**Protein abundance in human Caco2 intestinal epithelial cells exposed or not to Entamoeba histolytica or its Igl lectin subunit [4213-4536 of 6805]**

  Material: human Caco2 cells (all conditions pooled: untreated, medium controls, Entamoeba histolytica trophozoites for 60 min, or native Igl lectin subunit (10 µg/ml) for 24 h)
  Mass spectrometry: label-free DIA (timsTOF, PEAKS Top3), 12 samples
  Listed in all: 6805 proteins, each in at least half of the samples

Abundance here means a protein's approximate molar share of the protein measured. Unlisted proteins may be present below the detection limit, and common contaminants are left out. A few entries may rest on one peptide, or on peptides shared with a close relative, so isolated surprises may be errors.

| Symbol | Accession | Protein name | Amount (ppm) |
| --- | --- | --- | --- |
| TICRR | Q7Z2Z1 | Treslin | 52 |
| NDUFV2 | P19404 | NADH dehydrogenase [ubiquinone] flavoprotein 2, mitochondrial | 52 |
| MOCS2 | O96007 | Molybdopterin synthase catalytic subunit | 52 |
| NDRG2 | Q9UN36 | Protein NDRG2 | 52 |
| ECI2 | O75521 | Enoyl-CoA delta isomerase 2 | 52 |
| C5orf22 | Q49AR2 | UPF0489 protein C5orf22 | 52 |
| NBN | O60934 | Nibrin | 52 |
| FARS2 | O95363 | Phenylalanine--tRNA ligase, mitochondrial | 52 |
| ZFYVE26 | Q68DK2 | Zinc finger FYVE domain-containing protein 26 | 52 |
| MTHFR | P42898 | Methylenetetrahydrofolate reductase (NADPH) | 52 |
| GULP1 | Q9UBP9 | PTB domain-containing engulfment adapter protein 1 | 52 |
| BLOC1S2 | Q6QNY1 | Biogenesis of lysosome-related organelles complex 1 subunit 2 | 52 |
| FPGT | O14772 | Fucose-1-phosphate guanylyltransferase | 52 |
| AGPAT5 | Q9NUQ2 | 1-acyl-sn-glycerol-3-phosphate acyltransferase epsilon | 51 |
| C5orf34 | Q96MH7 | Uncharacterized protein C5orf34 | 51 |
| LAMTOR2 | Q9Y2Q5 | Ragulator complex protein LAMTOR2 | 51 |
| EML3 | Q32P44 | Echinoderm microtubule-associated protein-like 3 | 51 |
| NCOA2 | Q15596 | Nuclear receptor coactivator 2 | 51 |
| ZMYM2 | Q9UBW7 | Zinc finger MYM-type protein 2 | 51 |
| LDHAL6B | Q9BYZ2 | L-lactate dehydrogenase A-like 6B | 51 |
| TRIOBP | Q9H2D6 | TRIO and F-actin-binding protein | 51 |
| SRBD1 | Q8N5C6 | S1 RNA-binding domain-containing protein 1 | 51 |
| UHRF1 | Q96T88 | E3 ubiquitin-protein ligase UHRF1 | 51 |
| ETFDH | Q16134 | Electron transfer flavoprotein-ubiquinone oxidoreductase, mitochondrial | 51 |
| NF1 | P21359 | Neurofibromin | 51 |
| C2CD2L | O14523 | Phospholipid transfer protein C2CD2L | 51 |
| PDXP | Q96GD0 | Chronophin | 51 |
| ATP6AP2 | O75787 | Renin receptor | 51 |
| MYH3 | P11055 | Myosin-3 | 51 |
| FDX1 | P10109 | Adrenodoxin, mitochondrial | 51 |
| COBLL1 | Q53SF7 | Cordon-bleu protein-like 1 | 51 |
| GOLIM4 | O00461 | Golgi integral membrane protein 4 | 51 |
| TTC5 | Q8N0Z6 | Tetratricopeptide repeat protein 5 | 51 |
| RPL37AP8 | A6NKH3 | Putative ribosomal protein eL43-like | 51 |
| L1RE1 | Q9UN81 | LINE-1 retrotransposable element ORF1 protein | 51 |
| CDC7 | O00311 | Cell division cycle 7-related protein kinase | 51 |
| MCC | P23508 | Colorectal mutant cancer protein | 51 |
| PYGM | P11217 | Glycogen phosphorylase, muscle form | 51 |
| RAB17 | Q9H0T7 | Ras-related protein Rab-17 | 51 |
| RBM47 | A0AV96 | RNA-binding protein 47 | 51 |
| DCTD | P32321 | Deoxycytidylate deaminase | 51 |
| ANO6 | Q4KMQ2 | Anoctamin-6 | 51 |
| ZBTB11 | O95625 | Zinc finger and BTB domain-containing protein 11 | 51 |
| VRK1 | Q99986 | Serine/threonine-protein kinase VRK1 | 51 |
| SPRYD4 | Q8WW59 | SPRY domain-containing protein 4 | 51 |
| SDCBP | O00560 | Syntenin-1 | 51 |
| NCAPG2 | Q86XI2 | Condensin-2 complex subunit G2 | 51 |
| CEP192 | Q8TEP8 | Centrosomal protein of 192 kDa | 51 |
| SLC25A5 | P05141 | ADP/ATP translocase 2 | 51 |
| LUC7L | Q9NQ29 | Putative RNA-binding protein Luc7-like 1 | 51 |
| KSR1 | Q8IVT5 | Kinase suppressor of Ras 1 | 51 |
| POLR1G | O15446 | DNA-directed RNA polymerase I subunit RPA34 | 50 |
| CLU | P10909 | Clusterin | 50 |
| IMP4 | Q96G21 | U3 small nucleolar ribonucleoprotein protein IMP4 | 50 |
| CCS | O14618 | Copper chaperone for superoxide dismutase | 50 |
| ZNF598 | Q86UK7 | E3 ubiquitin-protein ligase ZNF598 | 50 |
| RBM41 | Q96IZ5 | RNA-binding protein 41 | 50 |
| DTNB | O60941 | Dystrobrevin beta | 50 |
| QSOX2 | Q6ZRP7 | Sulfhydryl oxidase 2 | 50 |
| ATP2A1 | O14983 | Sarcoplasmic/endoplasmic reticulum calcium ATPase 1 | 50 |
| CDK5 | Q00535 | Cyclin-dependent kinase 5 | 50 |
| PLOD2 | O00469 | Procollagen-lysine,2-oxoglutarate 5-dioxygenase 2 | 50 |
| DEPDC1 | Q5TB30 | DEP domain-containing protein 1A | 50 |
| OCIAD1 | Q9NX40 | OCIA domain-containing protein 1 | 50 |
| PNISR | Q8TF01 | Arginine/serine-rich protein PNISR | 50 |
| DOCK6 | Q96HP0 | Dedicator of cytokinesis protein 6 | 50 |
| MIB1 | Q86YT6 | E3 ubiquitin-protein ligase MIB1 | 50 |
| MTMR4 | Q9NYA4 | Phosphatidylinositol-3,5-bisphosphate 3-phosphatase MTMR4 | 50 |
| RNGTT | O60942 | mRNA-capping enzyme | 50 |
| EPS8 | Q12929 | Epidermal growth factor receptor kinase substrate 8 | 50 |
| MRPL11 | Q9Y3B7 | Large ribosomal subunit protein uL11m | 50 |
| TUBA4A | P68366 | Tubulin alpha-4A chain | 50 |
| WDR55 | Q9H6Y2 | WD repeat-containing protein 55 | 50 |
| LPIN1 | Q14693 | Phosphatidate phosphatase LPIN1 | 50 |
| MRPL3 | P09001 | Large ribosomal subunit protein uL3m | 50 |
| TSPAN6 | O43657 | Tetraspanin-6 | 50 |
| FBLN1 | P23142 | Fibulin-1 | 50 |
| MCAM | P43121 | Cell surface glycoprotein MUC18 | 50 |
| TSEN54 | Q7Z6J9 | tRNA-splicing endonuclease subunit Sen54 | 50 |
| GUK1 | Q16774 | Guanylate kinase | 50 |
| TRAPPC3 | O43617 | Trafficking protein particle complex subunit 3 | 50 |
| DDI1 | Q8WTU0 | Protein DDI1 homolog 1 | 50 |
| SASS6 | Q6UVJ0 | Spindle assembly abnormal protein 6 homolog | 50 |
| CACTIN | Q8WUQ7 | Splicing factor Cactin | 50 |
| NAB1 | Q13506 | NGFI-A-binding protein 1 | 50 |
| STT3A | P46977 | Dolichyl-diphosphooligosaccharide--protein glycosyltransferase subunit STT3A | 50 |
| DCUN1D5 | Q9BTE7 | DCN1-like protein 5 | 50 |
| BAG4 | O95429 | BAG family molecular chaperone regulator 4 | 50 |
| MLYCD | O95822 | Malonyl-CoA decarboxylase, mitochondrial | 50 |
| CHEK1 | O14757 | Serine/threonine-protein kinase Chk1 | 50 |
| CDK16 | Q00536 | Cyclin-dependent kinase 16 | 50 |
| KIF14 | Q15058 | Kinesin-like protein KIF14 | 50 |
| CD151 | P48509 | CD151 antigen | 50 |
| EIF2AK2 | P19525 | Interferon-induced, double-stranded RNA-activated protein kinase | 50 |
| SMAP1 | Q8IYB5 | Stromal membrane-associated protein 1 | 50 |
| E2F2 | Q14209 | Transcription factor E2F2 | 50 |
| SETD2 | Q9BYW2 | Histone-lysine N-methyltransferase SETD2 | 50 |
| ATP6V1G2 | O95670 | V-type proton ATPase subunit G 2 | 50 |
| NISCH | Q9Y2I1 | Nischarin | 50 |
| MAPK9 | P45984 | Mitogen-activated protein kinase 9 | 49 |
| ZFAND2B | Q8WV99 | AN1-type zinc finger protein 2B | 49 |
| CKS2 | P33552 | Cyclin-dependent kinases regulatory subunit 2 | 49 |
| RABEPK | Q7Z6M1 | Rab9 effector protein with kelch motifs | 49 |
| PRIM1 | P49642 | DNA primase small subunit | 49 |
| GBP1 | P32455 | Guanylate-binding protein 1 | 49 |
| PRPF31 | Q8WWY3 | U4/U6 small nuclear ribonucleoprotein Prp31 | 49 |
| RIOK1 | Q9BRS2 | Serine/threonine-protein kinase RIO1 | 49 |
| RABGEF1 | Q9UJ41 | Rab5 GDP/GTP exchange factor | 49 |
| MFF | Q9GZY8 | Mitochondrial fission factor | 49 |
| TLE5 | Q08117 | TLE family member 5 | 49 |
| UBXN4 | Q92575 | UBX domain-containing protein 4 | 49 |
| NBEAL1 | Q6ZS30 | Neurobeachin-like protein 1 | 49 |
| AKT2 | P31751 | RAC-beta serine/threonine-protein kinase | 49 |
| H2BC15 | Q99877 | Histone H2B type 1-N | 49 |
| H2BC12L | P57053 | Histone H2B type F-S | 49 |
| H2BC14 | Q99879 | Histone H2B type 1-M | 49 |
| H2BC5 | P58876 | Histone H2B type 1-D | 49 |
| H2BC13 | Q99880 | Histone H2B type 1-L | 49 |
| H2BC18 | Q5QNW6 | Histone H2B type 2-F | 49 |
| H2BC4 | P62807 | Histone H2B type 1-C/E/F/G/I | 49 |
| H2BC9 | Q93079 | Histone H2B type 1-H | 49 |
| H2BC12 | O60814 | Histone H2B type 1-K | 49 |
| NMRAL1 | Q9HBL8 | NmrA-like family domain-containing protein 1 | 49 |
| NSD2 | O96028 | Histone-lysine N-methyltransferase NSD2 | 49 |
| PLP2 | Q04941 | Proteolipid protein 2 | 49 |
| CCDC61 | Q9Y6R9 | Centrosomal protein CCDC61 | 49 |
| SUDS3 | Q9H7L9 | Sin3 histone deacetylase corepressor complex component SDS3 | 49 |
| SBF2 | Q86WG5 | Myotubularin-related protein 13 | 49 |
| ING5 | Q8WYH8 | Inhibitor of growth protein 5 | 49 |
| TAF1 | P21675 | Transcription initiation factor TFIID subunit 1 | 49 |
| DDX11L8 | A8MPP1 | Putative ATP-dependent DNA helicase DDX11-like protein 8 | 49 |
| DDX12P | Q92771 | Putative ATP-dependent DNA helicase DDX12 | 49 |
| SLC7A6OS | Q96CW6 | Probable RNA polymerase II nuclear localization protein SLC7A6OS | 49 |
| GTF2H2 | Q13888 | General transcription factor IIH subunit 2 | 49 |
| GTF2H2C | Q6P1K8 | General transcription factor IIH subunit 2-like protein | 49 |
| DHCR7 | Q9UBM7 | 7-dehydrocholesterol reductase | 49 |
| SCPEP1 | Q9HB40 | Retinoid-inducible serine carboxypeptidase | 49 |
| ANGEL2 | Q5VTE6 | Protein angel homolog 2 | 49 |
| NUDT15 | Q9NV35 | Nucleotide triphosphate diphosphatase NUDT15 | 49 |
| POFUT2 | Q9Y2G5 | GDP-fucose protein O-fucosyltransferase 2 | 49 |
| ATXN3 | P54252 | Ataxin-3 | 49 |
| TSC2 | P49815 | Tuberin | 49 |
| FASTKD1 | Q53R41 | FAST kinase domain-containing protein 1, mitochondrial | 49 |
| XRCC1 | P18887 | DNA repair protein XRCC1 | 49 |
| SHPRH | Q149N8 | E3 ubiquitin-protein ligase SHPRH | 49 |
| TRIM41 | Q8WV44 | E3 ubiquitin-protein ligase TRIM41 | 49 |
| MTA1 | Q13330 | Metastasis-associated protein MTA1 | 49 |
| PLD1 | Q13393 | Phospholipase D1 | 49 |
| FCHSD1 | Q86WN1 | F-BAR and double SH3 domains protein 1 | 49 |
| ACAD11 | Q709F0 | Acyl-CoA dehydrogenase family member 11 | 49 |
| AFG2B | Q9BVQ7 | ATPase family gene 2 protein homolog B | 49 |
| MRPL20 | Q9BYC9 | Large ribosomal subunit protein bL20m | 49 |
| TUT1 | Q9H6E5 | Speckle targeted PIP5K1A-regulated poly(A) polymerase | 49 |
| GNAI2 | P04899 | Guanine nucleotide-binding protein G(i) subunit alpha-2 | 49 |
| KHNYN | O15037 | Protein KHNYN | 49 |
| UCK2 | Q9BZX2 | Uridine-cytidine kinase 2 | 49 |
| RAP1B | P61224 | Ras-related protein Rap-1b | 49 |
| RAP1BL | A6NIZ1 | Ras-related protein Rap-1b-like protein | 49 |
| TIMM8B | Q9Y5J9 | Mitochondrial import inner membrane translocase subunit Tim8 B | 48 |
| GINS2 | Q9Y248 | DNA replication complex GINS protein PSF2 | 48 |
| CIAO2B | Q9Y3D0 | Cytosolic iron-sulfur assembly component 2B | 48 |
| SHCBP1 | Q8NEM2 | SHC SH2 domain-binding protein 1 | 48 |
| DYNC2H1 | Q8NCM8 | Cytoplasmic dynein 2 heavy chain 1 | 48 |
| POLR3A | O14802 | DNA-directed RNA polymerase III subunit RPC1 | 48 |
| PRCC | Q92733 | Proline-rich protein PRCC | 48 |
| GABPB2 | Q8TAK5 | GA-binding protein subunit beta-2 | 48 |
| BLVRA | P53004 | Biliverdin reductase A | 48 |
| ARPC5L | Q9BPX5 | Actin-related protein 2/3 complex subunit 5-like protein | 48 |
| BCORL1 | Q5H9F3 | BCL-6 corepressor-like protein 1 | 48 |
| MARK2 | Q7KZI7 | Serine/threonine-protein kinase MARK2 | 48 |
| RING1 | Q06587 | E3 ubiquitin-protein ligase RING1 | 48 |
| TAF2 | Q6P1X5 | Transcription initiation factor TFIID subunit 2 | 48 |
| FBXO9 | Q9UK97 | F-box only protein 9 | 48 |
| UBL5 | Q9BZL1 | Ubiquitin-like protein 5 | 48 |
| NDEL1 | Q9GZM8 | Nuclear distribution protein nudE-like 1 | 48 |
| EIPR1 | Q53HC9 | EARP and GARP complex-interacting protein 1 | 48 |
| EEF1A2 | Q05639 | Elongation factor 1-alpha 2 | 48 |
| MRPL19 | P49406 | Large ribosomal subunit protein bL19m | 48 |
| EBNA1BP2 | Q99848 | Probable rRNA-processing protein EBP2 | 48 |
| REPS1 | Q96D71 | RalBP1-associated Eps domain-containing protein 1 | 48 |
| MED27 | Q6P2C8 | Mediator of RNA polymerase II transcription subunit 27 | 48 |
| TRMT11 | Q7Z4G4 | tRNA (guanine(10)-N(2))-methyltransferase TRMT11 | 48 |
| PABPC1L | Q4VXU2 | Polyadenylate-binding protein 1-like | 48 |
| OGDHL | Q9ULD0 | 2-oxoglutarate dehydrogenase-like, mitochondrial | 48 |
| PRPF39 | Q86UA1 | Pre-mRNA-processing factor 39 | 48 |
| MRPS16 | Q9Y3D3 | Small ribosomal subunit protein bS16m | 48 |
| HNRNPLL | Q8WVV9 | Heterogeneous nuclear ribonucleoprotein L-like | 48 |
| DCAF11 | Q8TEB1 | DDB1- and CUL4-associated factor 11 | 48 |
| SRSF4 | Q08170 | Serine/arginine-rich splicing factor 4 | 48 |
| ITPR2 | Q14571 | Inositol 1,4,5-trisphosphate-gated calcium channel ITPR2 | 48 |
| ARHGAP28 | Q9P2N2 | Rho GTPase-activating protein 28 | 48 |
| TIMP3 | P35625 | Metalloproteinase inhibitor 3 | 47 |
| BCL2L1 | Q07817 | Bcl-2-like protein 1 | 47 |
| TCEA2 | Q15560 | Transcription elongation factor A protein 2 | 47 |
| MAPK1IP1L | Q8NDC0 | MAPK-interacting and spindle-stabilizing protein-like | 47 |
| LIMD1 | Q9UGP4 | LIM domain-containing protein 1 | 47 |
| AGAP3 | Q96P47 | Arf-GAP with GTPase, ANK repeat and PH domain-containing protein 3 | 47 |
| CYTH2 | Q99418 | Cytohesin-2 | 47 |
| ESPN | B1AK53 | Espin | 47 |
| KBTBD4 | Q9NVX7 | Kelch repeat and BTB domain-containing protein 4 | 47 |
| OPHN1 | O60890 | Oligophrenin-1 | 47 |
| NUDT3 | O95989 | Diphosphoinositol polyphosphate phosphohydrolase 1 | 47 |
| NGDN | Q8NEJ9 | Neuroguidin | 47 |
| UCKL1 | Q9NWZ5 | Uridine-cytidine kinase-like 1 | 47 |
| RBMX | P38159 | RNA-binding motif protein, X chromosome | 47 |
| NUCKS1 | Q9H1E3 | Nuclear ubiquitous casein and cyclin-dependent kinase substrate 1 | 47 |
| TBC1D13 | Q9NVG8 | TBC1 domain family member 13 | 47 |
| ZRANB2 | O95218 | Zinc finger Ran-binding domain-containing protein 2 | 47 |
| STXBP4 | Q6ZWJ1 | Syntaxin-binding protein 4 | 47 |
| NVL | O15381 | Nuclear valosin-containing protein-like | 47 |
| ISOC1 | Q96CN7 | Isochorismatase domain-containing protein 1 | 47 |
| TRAPPC4 | Q9Y296 | Trafficking protein particle complex subunit 4 | 47 |
| SCAMP3 | O14828 | Secretory carrier-associated membrane protein 3 | 47 |
| MFSD10 | Q14728 | Major facilitator superfamily domain-containing protein 10 | 47 |
| ASF1A | Q9Y294 | Histone chaperone ASF1A | 47 |
| GTPBP4 | Q9BZE4 | GTP-binding protein 4 | 47 |
| SYPL1 | Q16563 | Synaptophysin-like protein 1 | 47 |
| ZC3H8 | Q8N5P1 | Zinc finger CCCH domain-containing protein 8 | 47 |
| PPRC1 | Q5VV67 | Peroxisome proliferator-activated receptor gamma coactivator-related protein 1 | 47 |
| SMARCD3 | Q6STE5 | SWI/SNF-related matrix-associated actin-dependent regulator of chromatin subfamily D member 3 | 47 |
| GTF2IRD2B | Q6EKJ0 | General transcription factor II-I repeat domain-containing protein 2B | 47 |
| GTF2IRD2 | Q86UP8 | General transcription factor II-I repeat domain-containing protein 2A | 47 |
| KIF18A | Q8NI77 | Kinesin-like protein KIF18A | 47 |
| PDE4DIP | Q5VU43 | Myomegalin | 47 |
| NHLRC3 | Q5JS37 | NHL repeat-containing protein 3 | 47 |
| MYBL2 | P10244 | Myb-related protein B | 47 |
| TIMM10 | P62072 | Mitochondrial import inner membrane translocase subunit Tim10 | 47 |
| DSCC1 | Q9BVC3 | Sister chromatid cohesion protein DCC1 | 47 |
| SLFN5 | Q08AF3 | Schlafen family member 5 | 47 |
| PISD | Q9UG56 | Phosphatidylserine decarboxylase proenzyme, mitochondrial | 47 |
| CDCA2 | Q69YH5 | Cell division cycle-associated protein 2 | 47 |
| UBN1 | Q9NPG3 | Ubinuclein-1 | 46 |
| COMMD6 | Q7Z4G1 | COMM domain-containing protein 6 | 46 |
| HEMK2 | Q9Y5N5 | Methyltransferase HEMK2 | 46 |
| RMDN1 | Q96DB5 | Regulator of microtubule dynamics protein 1 | 46 |
| TRAFD1 | O14545 | TRAF-type zinc finger domain-containing protein 1 | 46 |
| MRPS35 | P82673 | Small ribosomal subunit protein mS35 | 46 |
| NPTN | Q9Y639 | Neuroplastin | 46 |
| MOB1B | Q7L9L4 | MOB kinase activator 1B | 46 |
| MOB1A | Q9H8S9 | MOB kinase activator 1A | 46 |
| RTKN | Q9BST9 | Rhotekin | 46 |
| CHD6 | Q8TD26 | Chromodomain-helicase-DNA-binding protein 6 | 46 |
| NFXL1 | Q6ZNB6 | NF-X1-type zinc finger protein NFXL1 | 46 |
| CCNL1 | Q9UK58 | Cyclin-L1 | 46 |
| NT5C3B | Q969T7 | 7-methylguanosine phosphate-specific 5'-nucleotidase | 46 |
| PPP3R1 | P63098 | Calcineurin subunit B type 1 | 46 |
| LIMS1 | P48059 | LIM and senescent cell antigen-like-containing domain protein 1 | 46 |
| NUP43 | Q8NFH3 | Nucleoporin Nup43 | 46 |
| CLSPN | Q9HAW4 | Claspin | 46 |
| TCHP | Q9BT92 | Trichoplein keratin filament-binding protein | 46 |
| ZNF609 | O15014 | Zinc finger protein 609 | 46 |
| ERCC4 | Q92889 | DNA repair endonuclease XPF | 46 |
| RPS6KB1 | P23443 | Ribosomal protein S6 kinase beta-1 | 46 |
| RPL39P5 | Q59GN2 | Putative ribosomal protein eL39-like 5 | 46 |
| RPL39 | P62891 | Large ribosomal subunit protein eL39 | 46 |
| FMNL1 | O95466 | Formin-like protein 1 | 46 |
| GPD1 | P21695 | Glycerol-3-phosphate dehydrogenase [NAD(+)], cytoplasmic | 46 |
| THAP4 | Q8WY91 | Peroxynitrite isomerase THAP4 | 46 |
| WDR83 | Q9BRX9 | WD repeat domain-containing protein 83 | 46 |
| CD109 | Q6YHK3 | CD109 antigen | 46 |
| ATP7B | P35670 | Copper-transporting ATPase 2 | 46 |
| KNSTRN | Q9Y448 | Small kinetochore-associated protein | 46 |
| ARR3 | P36575 | Arrestin-C | 46 |
| CARD10 | Q9BWT7 | Caspase recruitment domain-containing protein 10 | 46 |
| HMG20A | Q9NP66 | High mobility group protein 20A | 46 |
| RBM4 | Q9BWF3 | RNA-binding protein 4 | 46 |
| AKIRIN1 | Q9H9L7 | Akirin-1 | 46 |
| AKIRIN2 | Q53H80 | Akirin-2 | 46 |
| BCKDHB | P21953 | 2-oxoisovalerate dehydrogenase subunit beta, mitochondrial | 46 |
| CELF1 | Q92879 | CUGBP Elav-like family member 1 | 46 |
| LBR | Q14739 | Delta(14)-sterol reductase LBR | 46 |
| ZNF652 | Q9Y2D9 | Zinc finger protein 652 | 46 |
| COMMD1 | Q8N668 | COMM domain-containing protein 1 | 46 |
| KPNA6 | O60684 | Importin subunit alpha-7 | 46 |
| EPHA2 | P29317 | Ephrin type-A receptor 2 | 46 |
| ANXA10 | Q9UJ72 | Annexin A10 | 46 |
| ZNF217 | O75362 | Zinc finger protein 217 | 46 |
| COA7 | Q96BR5 | Cytochrome c oxidase assembly factor 7 | 46 |
| TNKS | O95271 | Poly [ADP-ribose] polymerase tankyrase-1 | 45 |
| ARL8B | Q9NVJ2 | ADP-ribosylation factor-like protein 8B | 45 |
| RINT1 | Q6NUQ1 | RAD50-interacting protein 1 | 45 |
| HAUS1 | Q96CS2 | HAUS augmin-like complex subunit 1 | 45 |
| TRIM65 | Q6PJ69 | E3 ubiquitin-protein ligase TRIM65 | 45 |
| ECE1 | P42892 | Endothelin-converting enzyme 1 | 45 |
| PAM16 | Q9Y3D7 | Mitochondrial import inner membrane translocase subunit TIM16 | 45 |
| CTNNA2 | P26232 | Catenin alpha-2 | 45 |
| EXOC6 | Q8TAG9 | Exocyst complex component 6 | 45 |
| CHMP2A | O43633 | Charged multivesicular body protein 2a | 45 |
| PCDH9 | Q9HC56 | Protocadherin-9 | 45 |
| STT3B | Q8TCJ2 | Dolichyl-diphosphooligosaccharide--protein glycosyltransferase subunit STT3B | 45 |
| ME3 | Q16798 | NADP-dependent malic enzyme, mitochondrial | 45 |
| IFT140 | Q96RY7 | Intraflagellar transport protein 140 homolog | 45 |
| SIN3B | O75182 | Paired amphipathic helix protein Sin3b | 45 |
| GYS1 | P13807 | Glycogen [starch] synthase, muscle | 45 |
| RESF1 | Q9HCM1 | Retroelement silencing factor 1 | 45 |
| CASTOR2 | A6NHX0 | Cytosolic arginine sensor for mTORC1 subunit 2 | 45 |
| COX6B1 | P14854 | Cytochrome c oxidase subunit 6B1 | 45 |
| TMED8 | Q6PL24 | Protein TMED8 | 45 |
| CCNB2 | O95067 | G2/mitotic-specific cyclin-B2 | 45 |
| PHF20L1 | A8MW92 | PHD finger protein 20-like protein 1 | 45 |
| MRRF | Q96E11 | Ribosome-recycling factor, mitochondrial | 45 |
| ECH1 | Q13011 | Delta(3,5)-Delta(2,4)-dienoyl-CoA isomerase, mitochondrial | 45 |
| UBE2S | Q16763 | Ubiquitin-conjugating enzyme E2 S | 45 |
| MLF2 | Q15773 | Myeloid leukemia factor 2 | 45 |
| ATP5PF | P18859 | ATP synthase peripheral stalk subunit F6, mitochondrial | 45 |
| EFHD1 | Q9BUP0 | EF-hand domain-containing protein D1 | 45 |
| CYTH1 | Q15438 | Cytohesin-1 | 45 |
| S100A1 | P23297 | Protein S100-A1 | 45 |
| PHF3 | Q92576 | PHD finger protein 3 | 45 |
| HDAC1 | Q13547 | Histone deacetylase 1 | 45 |
| LARP4 | Q71RC2 | La-related protein 4 | 45 |
| PSMG3 | Q9BT73 | Proteasome assembly chaperone 3 | 45 |
| SNRPG | P62308 | Small nuclear ribonucleoprotein G | 45 |
| SNRPGP15 | A8MWD9 | Putative small nuclear ribonucleoprotein G-like protein 15 | 45 |
| NAA11 | Q9BSU3 | N-alpha-acetyltransferase 11 | 45 |
| MAP2K4 | P45985 | Dual specificity mitogen-activated protein kinase kinase 4 | 45 |
| TGFBI | Q15582 | Transforming growth factor-beta-induced protein ig-h3 | 45 |
| RPN2 | P04844 | Dolichyl-diphosphooligosaccharide--protein glycosyltransferase subunit 2 | 45 |
| MIER1 | Q8N108 | Mesoderm induction early response protein 1 | 45 |
| ADAT3 | Q96EY9 | Probable inactive tRNA-specific adenosine deaminase-like protein 3 | 45 |
| PIN1 | Q13526 | Peptidyl-prolyl cis-trans isomerase NIMA-interacting 1 | 45 |
| BAIAP2 | Q9UQB8 | BAR/IMD domain-containing adapter protein 2 | 45 |
| NRBP1 | Q9UHY1 | Nuclear receptor-binding protein | 45 |
| CSK | P41240 | Tyrosine-protein kinase CSK | 45 |